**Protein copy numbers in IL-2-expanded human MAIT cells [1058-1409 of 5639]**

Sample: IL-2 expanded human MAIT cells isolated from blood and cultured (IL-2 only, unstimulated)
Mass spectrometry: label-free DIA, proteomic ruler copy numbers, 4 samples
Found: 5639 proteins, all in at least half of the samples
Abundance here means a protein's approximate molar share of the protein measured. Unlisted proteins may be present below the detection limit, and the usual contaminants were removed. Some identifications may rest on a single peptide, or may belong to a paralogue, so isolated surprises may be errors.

Isocitrate dehydrogenase [NAD] subunit beta, mitochondrial (IDH3B): 76 ppm; Ubiquitin-conjugating enzyme E2 K (UBE2K): 76 ppm; Histone H2B type 1-M (H2BC14): 75 ppm; DnaJ homolog subfamily B member 1 (DNAJB1): 75 ppm; Serine/threonine-protein kinase VRK1 (VRK1): 75 ppm; Serine/threonine-protein kinase 10 (STK10): 75 ppm; D-beta-hydroxybutyrate dehydrogenase, mitochondrial (BDH1): 75 ppm; RNA-binding protein 39 (RBM39): 75 ppm; Ubiquitin carboxyl-terminal hydrolase 7 (USP7): 75 ppm; SAM and SH3 domain-containing protein 3 (SASH3): 75 ppm; N-acetyl-D-glucosamine kinase (NAGK): 75 ppm; Galactokinase (GALK1): 75 ppm; Nuclear mitotic apparatus protein 1 (NUMA1): 75 ppm; Enoyl-CoA delta isomerase 1, mitochondrial (ECI1): 75 ppm.
3-mercaptopyruvate sulfurtransferase (MPST): 75 ppm; H/ACA ribonucleoprotein complex subunit 1 (GAR1): 74 ppm; Signal recognition particle subunit SRP68 (SRP68): 74 ppm; Protein NDRG1 (NDRG1): 74 ppm; Replication factor C subunit 4 (RFC4): 74 ppm; Signal recognition particle subunit SRP72 (SRP72): 74 ppm; AP-1 complex subunit mu-1 (AP1M1): 74 ppm; Methionine--tRNA ligase, cytoplasmic (MARS1): 74 ppm; Serrate RNA effector molecule homolog (SRRT): 74 ppm; Granzyme M (GZMM): 74 ppm; Tumor necrosis factor alpha-induced protein 8 (TNFAIP8): 73 ppm; Serine/arginine-rich splicing factor 10 (SRSF10): 73 ppm; S-adenosylmethionine synthase isoform type-2 (MAT2A): 73 ppm; 6-phosphofructo-2-kinase/fructose-2,6-bisphosphatase 3 (PFKFB3): 73 ppm.
Succinate--CoA ligase [ADP-forming] subunit beta, mitochondrial (SUCLA2): 73 ppm; Methionine adenosyltransferase 2 subunit beta (MAT2B): 73 ppm; Structural maintenance of chromosomes protein 1A (SMC1A): 73 ppm; 28 kDa heat- and acid-stable phosphoprotein (PDAP1): 73 ppm; Coatomer subunit zeta-1 (COPZ1): 73 ppm; Dolichyl-diphosphooligosaccharide--protein glycosyltransferase subunit DAD1 (DAD1): 72 ppm; Serine/threonine-protein phosphatase PP1-beta catalytic subunit (PPP1CB): 72 ppm; Triokinase/FMN cyclase (TKFC): 72 ppm; Septin-11 (SEPTIN11): 72 ppm; Cytosolic Fe-S cluster assembly factor NUBP2 (NUBP2): 72 ppm; Nuclear factor NF-kappa-B p100 subunit (NFKB2): 72 ppm; Protein THEMIS (THEMIS): 72 ppm; Apoptosis-inducing factor 1, mitochondrial (AIFM1): 72 ppm; ADP-ribosylation factor-like protein 3 (ARL3): 72 ppm.
Leukotriene A-4 hydrolase (LTA4H): 72 ppm; Small ubiquitin-related modifier 1 (SUMO1): 72 ppm; OCIA domain-containing protein 1 (OCIAD1): 72 ppm; Eukaryotic translation initiation factor 3 subunit J (EIF3J): 71 ppm; Quinone oxidoreductase (CRYZ): 71 ppm; Beta-centractin (ACTR1B): 71 ppm; MOB kinase activator 1A (MOB1A): 71 ppm; Peroxisomal multifunctional enzyme type 2 (HSD17B4): 71 ppm; Rho GTPase-activating protein 25 (ARHGAP25): 71 ppm; RNA-binding protein 4 (RBM4): 71 ppm; Eukaryotic translation initiation factor 3 subunit G (EIF3G): 70 ppm; Biliverdin reductase A (BLVRA): 70 ppm; Aminoacyl tRNA synthase complex-interacting multifunctional protein 2 (AIMP2): 70 ppm; AP-1 complex subunit gamma-1 (AP1G1): 70 ppm.
Eukaryotic peptide chain release factor subunit 1 (ETF1): 70 ppm; Translin (TSN): 70 ppm; Regulator of G-protein signaling 10 (RGS10): 70 ppm; 14 kDa phosphohistidine phosphatase (PHPT1): 70 ppm; Phostensin (PPP1R18): 70 ppm; Delta-1-pyrroline-5-carboxylate synthase (ALDH18A1): 70 ppm; ATP-binding cassette sub-family F member 1 (ABCF1): 70 ppm; NADH dehydrogenase [ubiquinone] iron-sulfur protein 8, mitochondrial (NDUFS8): 70 ppm; Vacuolar protein sorting-associated protein 35 (VPS35): 70 ppm; Retinol dehydrogenase 11 (RDH11): 69 ppm; Acyl-coenzyme A thioesterase 9, mitochondrial (ACOT9): 69 ppm; Cation-dependent mannose-6-phosphate receptor (M6PR): 69 ppm; Serine/threonine-protein phosphatase 5 (PPP5C): 69 ppm; Calcium-binding protein 39 (CAB39): 69 ppm.
Valine--tRNA ligase (VARS1): 69 ppm; 6-phosphogluconolactonase (PGLS): 68 ppm; Protein phosphatase 1 regulatory subunit 7 (PPP1R7): 68 ppm; Endothelial differentiation-related factor 1 (EDF1): 68 ppm; Cleavage and polyadenylation specificity factor subunit 6 (CPSF6): 68 ppm; Calcium/calmodulin-dependent protein kinase type II subunit delta (CAMK2D): 68 ppm; PDZ and LIM domain protein 2 (PDLIM2): 68 ppm; Inorganic pyrophosphatase 2, mitochondrial (PPA2): 68 ppm; Mitochondrial glutamate carrier 1 (SLC25A22): 68 ppm; Replication factor C subunit 3 (RFC3): 68 ppm; Protein phosphatase 1G (PPM1G): 68 ppm; NADH dehydrogenase [ubiquinone] 1 beta subcomplex subunit 3 (NDUFB3): 68 ppm; Serine/threonine-protein phosphatase PGAM5, mitochondrial (PGAM5): 68 ppm; Puromycin-sensitive aminopeptidase (NPEPPS): 68 ppm.
Proteasome activator complex subunit 3 (PSME3): 68 ppm; Branched-chain-amino-acid aminotransferase, mitochondrial (BCAT2): 68 ppm; Mitochondrial import receptor subunit TOM34 (TOMM34): 68 ppm; SWI/SNF-related matrix-associated actin-dependent regulator of chromatin subfamily A member 5 (SMARCA5): 68 ppm; Double-stranded RNA-specific adenosine deaminase (ADAR): 68 ppm; NPC intracellular cholesterol transporter 2 (NPC2): 67 ppm; Mannosyl-oligosaccharide glucosidase (MOGS): 67 ppm; AP-2 complex subunit mu (AP2M1): 67 ppm; Signal recognition particle subunit SRP54 (SRP54): 67 ppm; WD40 repeat-containing protein SMU1 (SMU1): 67 ppm; Eukaryotic translation elongation factor 1 epsilon-1 (EEF1E1): 67 ppm; NADH dehydrogenase [ubiquinone] iron-sulfur protein 2, mitochondrial (NDUFS2): 66 ppm; Adenylosuccinate synthetase isozyme 2 (ADSS2): 66 ppm; Docking protein 2 (DOK2): 66 ppm.
Ubiquitin carboxyl-terminal hydrolase 39 (USP39): 66 ppm; Ubiquitin carboxyl-terminal hydrolase isozyme L5 (UCHL5): 66 ppm; Stalled ribosome sensor GCN1 (GCN1): 66 ppm; Importin subunit alpha-3 (KPNA4): 66 ppm; Tubulin--tyrosine ligase-like protein 12 (TTLL12): 66 ppm; Nuclear factor NF-kappa-B p105 subunit (NFKB1): 66 ppm; ATP-dependent Clp protease proteolytic subunit, mitochondrial (CLPP): 66 ppm; Thioredoxin domain-containing protein 5 (TXNDC5): 66 ppm; Adaptin ear-binding coat-associated protein 2 (NECAP2): 66 ppm; General transcription factor II-I (GTF2I): 66 ppm; Protein flightless-1 homolog (FLII): 66 ppm; Guanine nucleotide-binding protein G(i) subunit alpha-3 (GNAI3): 65 ppm; Histone chaperone ASF1A (ASF1A): 65 ppm; Host cell factor 1 (HCFC1): 65 ppm.
CD82 antigen (CD82): 65 ppm; TIP41-like protein (TIPRL): 65 ppm; UDP-glucose:glycoprotein glucosyltransferase 1 (UGGT1): 65 ppm; Paraspeckle component 1 (PSPC1): 65 ppm; Protein kish-A (TMEM167A): 65 ppm; Bridging integrator 2 (BIN2): 65 ppm; Protein FAM98B (FAM98B): 65 ppm; Microtubule-associated protein RP/EB family member 2 (MAPRE2): 65 ppm; Regulator of nonsense transcripts 1 (UPF1): 64 ppm; Structural maintenance of chromosomes protein 3 (SMC3): 64 ppm; Histone-binding protein RBBP7 (RBBP7): 64 ppm; Mitochondrial import receptor subunit TOM70 (TOMM70): 64 ppm; B-cell lymphoma/leukemia 10 (BCL10): 64 ppm; Ras-related protein Rab-2A (RAB2A): 64 ppm.
Prolyl endopeptidase (PREP): 64 ppm; Coiled-coil-helix-coiled-coil-helix domain-containing protein 2 (CHCHD2): 64 ppm; HLA class I histocompatibility antigen, alpha chain F (HLA-F): 64 ppm; FGFR1 oncogene partner 2 (FGFR1OP2): 64 ppm; Casein kinase II subunit alpha (CSNK2A1): 64 ppm; Oligosaccharyltransferase complex subunit OSTC (OSTC): 64 ppm; Phosphatidylinositol transfer protein beta isoform (PITPNB): 64 ppm; V-type proton ATPase subunit E 1 (ATP6V1E1): 64 ppm; Exosome complex component CSL4 (EXOSC1): 64 ppm; Glutathione reductase, mitochondrial (GSR): 64 ppm; Protein PBDC1 (PBDC1): 63 ppm; GrpE protein homolog 1, mitochondrial (GRPEL1): 63 ppm; Casein kinase II subunit beta (CSNK2B): 63 ppm; Phenylalanine--tRNA ligase beta subunit (FARSB): 63 ppm.
UV excision repair protein RAD23 homolog B (RAD23B): 63 ppm; Programmed cell death 6-interacting protein (PDCD6IP): 63 ppm; Sorting and assembly machinery component 50 homolog (SAMM50): 63 ppm; Pyridoxal kinase (PDXK): 63 ppm; Glutaredoxin-3 (GLRX3): 63 ppm; Protein phosphatase 3 catalytic subunit alpha (PPP3CA): 62 ppm; Syntaxin-binding protein 2 (STXBP2): 62 ppm; Serine/threonine-protein phosphatase 2A 65 kDa regulatory subunit A beta isoform (PPP2R1B): 62 ppm; Cytochrome c oxidase subunit 5B, mitochondrial (COX5B): 62 ppm; Transcription factor p65 (RELA): 62 ppm; Long-chain fatty acid transport protein 2 (SLC27A2): 62 ppm; Plastin-3 (PLS3): 62 ppm; Ras-related protein Rap-1A (RAP1A): 62 ppm; Mitogen-activated protein kinase 14 (MAPK14): 62 ppm.
U2 small nuclear ribonucleoprotein B'' (SNRPB2): 62 ppm; Parathymosin (PTMS): 62 ppm; CKLF-like MARVEL transmembrane domain-containing protein 6 (CMTM6): 62 ppm; Golgi-associated plant pathogenesis-related protein 1 (GLIPR2): 62 ppm; Thyroid hormone receptor-associated protein 3 (THRAP3): 61 ppm; NudC domain-containing protein 2 (NUDCD2): 61 ppm; Probable ATP-dependent RNA helicase DDX46 (DDX46): 61 ppm; Short/branched chain specific acyl-CoA dehydrogenase, mitochondrial (ACADSB): 61 ppm; Serine/threonine-protein phosphatase 6 regulatory ankyrin repeat subunit B (ANKRD44): 61 ppm; NADH dehydrogenase [ubiquinone] 1 alpha subcomplex subunit 7 (NDUFA7): 61 ppm; Spermidine synthase (SRM): 61 ppm; Guanylate kinase (GUK1): 61 ppm; Dipeptidyl peptidase 2 (DPP7): 61 ppm; Actin-related protein 2/3 complex subunit 1A (ARPC1A): 61 ppm.
Leukocyte surface antigen CD53 (CD53): 61 ppm; Flavin reductase (NADPH) (BLVRB): 61 ppm; Aflatoxin B1 aldehyde reductase member 2 (AKR7A2): 61 ppm; Recombining binding protein suppressor of hairless (RBPJ): 61 ppm; S-methyl-5'-thioadenosine phosphorylase (MTAP): 60 ppm; Rab GDP dissociation inhibitor alpha (GDI1): 60 ppm; Glyoxylate reductase/hydroxypyruvate reductase (GRHPR): 60 ppm; Ubiquitin-like protein 5 (UBL5): 60 ppm; Splicing factor 3A subunit 3 (SF3A3): 60 ppm; Intercellular adhesion molecule 3 (ICAM3): 60 ppm; NADH dehydrogenase [ubiquinone] 1 alpha subcomplex subunit 10, mitochondrial (NDUFA10): 60 ppm; Putative divalent cation/proton antiporter TMEM165 (TMEM165): 60 ppm; RNA cytidine acetyltransferase (NAT10): 60 ppm; Density-regulated protein (DENR): 59 ppm.
Acyl-coenzyme A thioesterase 13 (ACOT13): 59 ppm; Ubiquitin-conjugating enzyme E2 variant 2 (UBE2V2): 59 ppm; E3 ubiquitin-protein ligase RBX1 (RBX1): 59 ppm; THUMP domain-containing protein 1 (THUMPD1): 59 ppm; NudC domain-containing protein 1 (NUDCD1): 59 ppm; Y-box-binding protein 3 (YBX3): 58 ppm; Short-chain specific acyl-CoA dehydrogenase, mitochondrial (ACADS): 58 ppm; S-phase kinase-associated protein 1 (SKP1): 58 ppm; Metallothionein-2 (MT2A): 58 ppm; Protein FAM107B (FAM107B): 58 ppm; Transcriptional activator protein Pur-alpha (PURA): 58 ppm; Peptidyl-prolyl cis-trans isomerase FKBP8 (FKBP8): 58 ppm; Vesicle-fusing ATPase (NSF): 58 ppm; Mannose-P-dolichol utilization defect 1 protein (MPDU1): 58 ppm.
Eukaryotic translation initiation factor 3 subunit K (EIF3K): 58 ppm; Protein transport protein Sec23B (SEC23B): 58 ppm; Cytokine receptor-like factor 3 (CRLF3): 58 ppm; GDP-L-fucose synthase (GFUS): 58 ppm; DNA topoisomerase 2-beta (TOP2B): 57 ppm; Telomerase RNA component interacting RNase (TRIR): 57 ppm; Acyl-coenzyme A thioesterase 1 (ACOT1): 57 ppm; Diphosphomevalonate decarboxylase (MVD): 57 ppm; Plectin (PLEC): 57 ppm; Acylphosphatase-1 (ACYP1): 57 ppm; Partner of Y14 and mago (PYM1): 57 ppm; Guanine nucleotide-binding protein G(s) subunit alpha isoforms short (GNAS): 57 ppm; Peptidyl-prolyl cis-trans isomerase-like 3 (PPIL3): 57 ppm; Aminoacyl tRNA synthase complex-interacting multifunctional protein 1 (AIMP1): 56 ppm.
Protein THEM6 (THEM6): 56 ppm; Heat shock protein 75 kDa, mitochondrial (TRAP1): 56 ppm; Eukaryotic translation initiation factor 4E (EIF4E): 56 ppm; Vesicle transport protein GOT1B (GOLT1B): 56 ppm; Aminopeptidase B (RNPEP): 56 ppm; CD44 antigen (CD44): 56 ppm; Methionine aminopeptidase 2 (METAP2): 56 ppm; Histone acetyltransferase type B catalytic subunit (HAT1): 56 ppm; U6 snRNA-associated Sm-like protein LSm7 (LSM7): 56 ppm; Importin-5 (IPO5): 56 ppm; 5-hydroxymethyl-dUMP N-hydrolase (DNPH1): 56 ppm; Flotillin-1 (FLOT1): 56 ppm; Rho guanine nucleotide exchange factor 6 (ARHGEF6): 56 ppm; Nurim (NRM): 55 ppm.
NADH dehydrogenase [ubiquinone] 1 subunit C2 (NDUFC2): 55 ppm; ADP-ribosyl cyclase/cyclic ADP-ribose hydrolase 1 (CD38): 55 ppm; Zinc finger CCCH-type antiviral protein 1 (ZC3HAV1): 55 ppm; Spliceosome associated factor 3, U4/U6 recycling protein (SART3): 55 ppm; Ras-related protein Rap-2b (RAP2B): 55 ppm; N-acetylneuraminate-9-phosphate synthase (NANS): 55 ppm; Translation initiation factor eIF2B subunit alpha (EIF2B1): 55 ppm; Peptidyl-prolyl cis-trans isomerase-like 1 (PPIL1): 55 ppm; Peptidyl-tRNA hydrolase 2, mitochondrial (PTRH2): 55 ppm; Alkyldihydroxyacetonephosphate synthase, peroxisomal (AGPS): 55 ppm; TRPM8 channel-associated factor 2 (TCAF2): 55 ppm; Leucine--tRNA ligase, cytoplasmic (LARS1): 55 ppm; Caspase-3 (CASP3): 55 ppm; Ras-related protein Rab-5A (RAB5A): 55 ppm.
Inositol monophosphatase 1 (IMPA1): 55 ppm; Cathepsin B (CTSB): 54 ppm; Ribosomal protein S6 kinase alpha-1 (RPS6KA1): 54 ppm; Tyrosine-protein kinase Fyn (FYN): 54 ppm; Phenylalanine--tRNA ligase alpha subunit (FARSA): 54 ppm; Electrogenic aspartate/glutamate antiporter SLC25A12, mitochondrial (SLC25A12): 54 ppm; Signal transducer and activator of transcription 5A (STAT5A): 54 ppm; 17S U2 SnRNP complex component HTATSF1 (HTATSF1): 54 ppm; Tripeptidyl-peptidase 1 (TPP1): 54 ppm; Stimulator of interferon genes protein (STING1): 54 ppm; Alpha-centractin (ACTR1A): 54 ppm; Thymosin beta-4 (TMSB4X): 54 ppm; Ragulator complex protein LAMTOR3 (LAMTOR3): 54 ppm; Cytotoxic granule associated RNA binding protein TIA1 (TIA1): 54 ppm.
Protein unc-13 homolog D (UNC13D): 53 ppm; Protein FRG1 (FRG1): 53 ppm; CTP synthase 1 (CTPS1): 53 ppm; Signal recognition particle 19 kDa protein (SRP19): 53 ppm; NADH dehydrogenase [ubiquinone] 1 alpha subcomplex subunit 5 (NDUFA5): 53 ppm; Protein NipSnap homolog 1 (NIPSNAP1): 53 ppm; Dual specificity mitogen-activated protein kinase kinase 3 (MAP2K3): 53 ppm; Thymidine kinase, cytosolic (TK1): 53 ppm; Transmembrane emp24 domain-containing protein 5 (TMED5): 53 ppm; Dolichyl-diphosphooligosaccharide--protein glycosyltransferase subunit MAGT1 (MAGT1): 53 ppm; Regulation of nuclear pre-mRNA domain-containing protein 1B (RPRD1B): 53 ppm; DNA-directed RNA polymerases I, II, and III subunit RPABC3 (POLR2H): 53 ppm; Eukaryotic translation initiation factor 5 (EIF5): 53 ppm; Protein SGT1 homolog (SUGT1): 53 ppm.
Omega-amidase NIT2 (NIT2): 53 ppm; Farnesyl pyrophosphate synthase (FDPS): 53 ppm; Cytochrome c oxidase subunit 5A, mitochondrial (COX5A): 53 ppm; Mitochondrial fission 1 protein (FIS1): 53 ppm; 26S proteasome non-ATPase regulatory subunit 9 (PSMD9): 52 ppm; cAMP-dependent protein kinase catalytic subunit beta (PRKACB): 52 ppm; Choline-phosphate cytidylyltransferase A (PCYT1A): 52 ppm; DNA-directed RNA polymerases I, II, and III subunit RPABC1 (POLR2E): 52 ppm; 26S proteasome non-ATPase regulatory subunit 10 (PSMD10): 52 ppm; Xaa-Pro aminopeptidase 1 (XPNPEP1): 52 ppm; Diacylglycerol kinase alpha (DGKA): 52 ppm; Mitochondrial import inner membrane translocase subunit TIM44 (TIMM44): 52 ppm; UBX domain-containing protein 1 (UBXN1): 52 ppm; Peroxiredoxin-4 (PRDX4): 51 ppm.
Protein LYRIC (MTDH): 51 ppm; Transcription factor BTF3 homolog 4 (BTF3L4): 51 ppm; Ubiquitin-like domain-containing CTD phosphatase 1 (UBLCP1): 51 ppm; Mitochondrial proton/calcium exchanger protein (LETM1): 51 ppm; Protein transport protein Sec23A (SEC23A): 51 ppm; Dihydrofolate reductase (DHFR): 51 ppm; Serine/threonine-protein kinase OSR1 (OXSR1): 51 ppm; Tripeptidyl-peptidase 2 (TPP2): 51 ppm; Kinesin-1 heavy chain (KIF5B): 51 ppm; COP9 signalosome complex subunit 4 (COPS4): 51 ppm; Vacuolar protein sorting-associated protein VTA1 homolog (VTA1): 51 ppm; Ubiquitin-fold modifier-conjugating enzyme 1 (UFC1): 51 ppm; Phosphopentomutase (PGM2): 51 ppm; Reticulon-3 (RTN3): 51 ppm.
Thioredoxin reductase 1, cytoplasmic (TXNRD1): 51 ppm; 5'-3' exoribonuclease 2 (XRN2): 51 ppm; Double-strand-break repair protein rad21 homolog (RAD21): 51 ppm; Ribonuclease H2 subunit C (RNASEH2C): 51 ppm; Beta-glucuronidase (GUSB): 51 ppm; Nuclear pore complex protein Nup50 (NUP50): 51 ppm; Glutamine--fructose-6-phosphate aminotransferase [isomerizing] 1 (GFPT1): 51 ppm; RNA 3'-terminal phosphate cyclase (RTCA): 50 ppm; Charged multivesicular body protein 4a (CHMP4A): 50 ppm; Cyclin-dependent kinase 6 (CDK6): 50 ppm; DNA topoisomerase 2-alpha (TOP2A): 50 ppm; Calcium load-activated calcium channel (TMCO1): 50 ppm; Membrane-associated progesterone receptor component 1 (PGRMC1): 50 ppm; Ras association domain-containing protein 2 (RASSF2): 50 ppm.
Ubiquitin-like protein NEDD8 (NEDD8): 50 ppm; Microtubule-associated protein 4 (MAP4): 50 ppm; Runt-related transcription factor 3 (RUNX3): 50 ppm; ABI gene family member 3 (ABI3): 50 ppm; U4/U6 small nuclear ribonucleoprotein Prp31 (PRPF31): 50 ppm; AP-2 complex subunit alpha-1 (AP2A1): 50 ppm; WD repeat-containing protein 5 (WDR5): 50 ppm; SH2 domain-containing protein 2A (SH2D2A): 50 ppm; NEDD8-activating enzyme E1 catalytic subunit (UBA3): 50 ppm; NADH dehydrogenase [ubiquinone] 1 beta subcomplex subunit 6 (NDUFB6): 50 ppm; Peptidyl-prolyl cis-trans isomerase D (PPID): 50 ppm; Polyribonucleotide nucleotidyltransferase 1, mitochondrial (PNPT1): 50 ppm; Protein Niban 1 (NIBAN1): 50 ppm; Constitutive coactivator of PPAR-gamma-like protein 1 (FAM120A): 49 ppm.
Serine/threonine-protein phosphatase 2A activator (PTPA): 49 ppm; DNA dC->dU-editing enzyme APOBEC-3F (APOBEC3F): 49 ppm; Superkiller complex protein 8 (SKIC8): 49 ppm; Glutamate--cysteine ligase regulatory subunit (GCLM): 49 ppm; Mitochondrial-processing peptidase subunit beta (PMPCB): 49 ppm; GTPase IMAP family member 7 (GIMAP7): 49 ppm; Mitochondrial dicarboxylate carrier (SLC25A10): 49 ppm; Beta-adrenergic receptor kinase 1 (GRK2): 49 ppm; Carbonic anhydrase 2 (CA2): 49 ppm; Structural maintenance of chromosomes flexible hinge domain-containing protein 1 (SMCHD1): 49 ppm; Vacuolar protein-sorting-associated protein 25 (VPS25): 49 ppm; Ubiquitin/ISG15-conjugating enzyme E2 L6 (UBE2L6): 49 ppm; Ras suppressor protein 1 (RSU1): 48 ppm; GTP-binding protein 4 (GTPBP4): 48 ppm.
Scaffold protein ILK (ILK): 48 ppm; Glycylpeptide N-tetradecanoyltransferase 1 (NMT1): 48 ppm; DNA-directed RNA polymerase II subunit RPB3 (POLR2C): 48 ppm; Bleomycin hydrolase (BLMH): 48 ppm; Glutaryl-CoA dehydrogenase, mitochondrial (GCDH): 48 ppm; Signal transducer and activator of transcription 3 (STAT3): 48 ppm; Interferon regulatory factor 4 (IRF4): 48 ppm; Signal transducer and activator of transcription 4 (STAT4): 48 ppm; CD59 glycoprotein (CD59): 48 ppm; Pre-mRNA-processing factor 6 (PRPF6): 48 ppm; U1 small nuclear ribonucleoprotein C (SNRPC): 48 ppm; T cell receptor beta chain MC.7.G5 (TRB): 48 ppm; AP-2 complex subunit beta (AP2B1): 47 ppm; Developmentally-regulated GTP-binding protein 1 (DRG1): 47 ppm.
Nuclear ubiquitous casein and cyclin-dependent kinase substrate 1 (NUCKS1): 47 ppm; N-myc-interactor (NMI): 47 ppm.